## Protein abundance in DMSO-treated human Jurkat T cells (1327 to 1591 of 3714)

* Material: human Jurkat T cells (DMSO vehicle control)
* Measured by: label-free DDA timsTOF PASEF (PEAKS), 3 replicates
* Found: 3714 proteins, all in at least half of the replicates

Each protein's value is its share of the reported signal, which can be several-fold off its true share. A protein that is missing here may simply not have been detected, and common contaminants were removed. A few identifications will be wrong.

GBP1: 81 ppm; VAPB: 81 ppm; GFUS: 81 ppm; BOP1: 81 ppm; DDX50: 81 ppm; CLINT1: 81 ppm; MRPL53: 80 ppm; BSG: 80 ppm; RGS10: 80 ppm; RPL36AL: 80 ppm; PUM3: 80 ppm; IST1: 79 ppm; UBR7: 79 ppm; YLPM1: 79 ppm; CDK2: 79 ppm; SEH1L: 79 ppm; RPAP3: 79 ppm; BRK1: 78 ppm; GOT2: 78 ppm; NOP14: 78 ppm; TSR1: 78 ppm; SPC25: 78 ppm; GNPNAT1: 78 ppm; RAB10: 78 ppm; SLC16A1: 78 ppm; NUFIP2: 78 ppm; PRKAR2A: 78 ppm; HIBCH: 78 ppm.
MICAL1: 78 ppm; H3C1: 77 ppm; USP47: 77 ppm; FKBP5: 77 ppm; APIP: 77 ppm; LRRFIP2: 77 ppm; SRSF9: 77 ppm; RPL26: 77 ppm; CHAMP1: 77 ppm; CIAPIN1: 76 ppm; HELLS: 76 ppm; HSPA4L: 76 ppm; RRBP1: 76 ppm; FIP1L1: 76 ppm; ARHGEF7: 76 ppm; NIP7: 76 ppm; SMARCB1: 76 ppm; IWS1: 76 ppm; TOMM70: 76 ppm; RNPEP: 75 ppm; WDR77: 75 ppm; IDH3A: 75 ppm; RCOR1: 75 ppm; GNL3: 74 ppm; CELF1: 74 ppm; KIF2A: 74 ppm; SEC24C: 74 ppm; SMNDC1: 74 ppm.
RFK: 73 ppm; PSMD14: 73 ppm; KPNA4: 73 ppm; ATP6V1C1: 73 ppm; CCNB1: 73 ppm; EXOC2: 73 ppm; RSU1: 73 ppm; PRRC1: 73 ppm; SART3: 73 ppm; MYCBP: 73 ppm; PYCR1: 73 ppm; BRIX1: 73 ppm; PPP4C: 73 ppm; NUP205: 73 ppm; GRAP2: 73 ppm; UBE3A: 73 ppm; CAPNS1: 72 ppm; AFG2A: 72 ppm; NUP155: 72 ppm; ISY1: 72 ppm; ZNF512: 72 ppm; LMAN1: 72 ppm; H2AC21: 72 ppm; CAMK4: 72 ppm; ZW10: 72 ppm; ALDH9A1: 72 ppm; SF3B6: 72 ppm; DNAJA4: 72 ppm.
TMA16: 72 ppm; BCCIP: 72 ppm; ADK: 72 ppm; RAE1: 72 ppm; ZCCHC8: 71 ppm; MFAP1: 71 ppm; GPHN: 71 ppm; PNKP: 71 ppm; PAPSS1: 71 ppm; AGPS: 71 ppm; PPP2R5D: 71 ppm; ANXA7: 71 ppm; DNAJA3: 71 ppm; EIF2B4: 71 ppm; ATP5MF: 71 ppm; HMBS: 71 ppm; WDR36: 71 ppm; CCT6B: 70 ppm; HNRNPH3: 70 ppm; TRMT6: 70 ppm; MRTO4: 70 ppm; DEF6: 70 ppm; ESF1: 70 ppm; PAFAH1B2: 70 ppm; GABARAP: 69 ppm; SNX3: 69 ppm; CDKN2AIP: 69 ppm; CRKL: 69 ppm.
PPIG: 69 ppm; ENSA: 69 ppm; LSM6: 69 ppm; EBNA1BP2: 69 ppm; MT-ATP8: 69 ppm; NDUFAF4: 68 ppm; RPRD2: 68 ppm; POLR2E: 68 ppm; AATF: 68 ppm; RANBP3: 68 ppm; MOB1A: 68 ppm; RPL37: 68 ppm; HACD3: 68 ppm; SLK: 68 ppm; SMARCC2: 68 ppm; ZNF326: 67 ppm; CSTF3: 67 ppm; RPP30: 67 ppm; UBE2K: 67 ppm; POLR2C: 67 ppm; FAM50A: 67 ppm; DDOST: 67 ppm; ACAA2: 67 ppm; UNC45A: 67 ppm; EIF2D: 67 ppm; PM20D2: 67 ppm; AKR7A2: 66 ppm; SRPK1: 66 ppm.
FHL1: 66 ppm; MYEF2: 66 ppm; EDC3: 66 ppm; NIPSNAP2: 66 ppm; VAV1: 66 ppm; ATP5MK: 66 ppm; ATP6V1H: 65 ppm; SRRM2: 65 ppm; PTPN11: 65 ppm; RBM27: 65 ppm; COPS6: 65 ppm; NUP62: 65 ppm; GNE: 65 ppm; ARHGAP45: 65 ppm; ARHGAP1: 65 ppm; CCAR1: 65 ppm; NDUFA10: 65 ppm; FKBP2: 65 ppm; TIPIN: 65 ppm; CCDC25: 65 ppm; NUP58: 65 ppm; TSG101: 64 ppm; LEF1: 64 ppm; SEC23B: 64 ppm; SRSF11: 64 ppm; STIM1: 64 ppm; GATAD2A: 64 ppm; PICALM: 64 ppm.
FERMT3: 63 ppm; CENPV: 63 ppm; MAEA: 63 ppm; NHLRC2: 63 ppm; INTS9: 63 ppm; IMPA1: 63 ppm; PCLAF: 63 ppm; RAB18: 63 ppm; DNAJB11: 63 ppm; CUL2: 63 ppm; YTHDC1: 63 ppm; NLN: 63 ppm; AGFG1: 62 ppm; IPO7: 62 ppm; PPME1: 62 ppm; MYG1: 62 ppm; WDR48: 62 ppm; ITGB1: 62 ppm; PWP1: 62 ppm; GIT2: 62 ppm; NIFK: 62 ppm; NCAPD3: 62 ppm; LYRM7: 62 ppm; RHOG: 62 ppm; CHMP1A: 62 ppm; CHRAC1: 62 ppm; HDAC1: 62 ppm; CTCF: 62 ppm.
MPP1: 62 ppm; SELENOH: 62 ppm; SLX9: 61 ppm; SATB1: 61 ppm; SRI: 61 ppm; UFL1: 61 ppm; LIN7C: 61 ppm; PDCD2L: 60 ppm; ANAPC7: 60 ppm; PLCG1: 60 ppm; ACYP1: 60 ppm; BTAF1: 60 ppm; MACF1: 60 ppm; VPS37B: 60 ppm; STK4: 60 ppm; WRNIP1: 60 ppm; ACOX1: 60 ppm; PIN4: 60 ppm; UBA5: 60 ppm; PAAF1: 60 ppm; FXR1: 60 ppm; ZYX: 60 ppm; UBLCP1: 59 ppm; EXOSC2: 59 ppm; ARRB2: 59 ppm; PDXK: 59 ppm; UBFD1: 59 ppm; HINT2: 59 ppm.
TAF8: 59 ppm; MRFAP1: 59 ppm; USP10: 59 ppm; CAPN1: 59 ppm; EPB41L2: 59 ppm; NUDT21: 59 ppm; LARP4: 59 ppm; RTF2: 59 ppm; UTP15: 59 ppm; COA6: 59 ppm; SELENOF: 59 ppm; SUCLG2: 58 ppm; MEAF6: 58 ppm; CD2AP: 58 ppm; TTC9C: 58 ppm; LRWD1: 58 ppm; CEBPZ: 58 ppm; NOMO2: 58 ppm; MRPS35: 58 ppm; HK2: 58 ppm; SNF8: 58 ppm; RBBP6: 57 ppm; WDR5: 57 ppm; SQOR: 57 ppm; LYPLA2: 57 ppm; SEC61G: 57 ppm; MED28: 57 ppm; ACBD7: 57 ppm.
COPG2: 57 ppm; NUP107: 56 ppm; SMCHD1: 56 ppm; GALNT2: 56 ppm; CDC27: 56 ppm; CFDP1: 56 ppm; NKTR: 55 ppm; OCIAD2: 55 ppm; AAMP: 55 ppm; UTP3: 55 ppm; CETN3: 55 ppm; TSNAX: 55 ppm; NFYC: 55 ppm.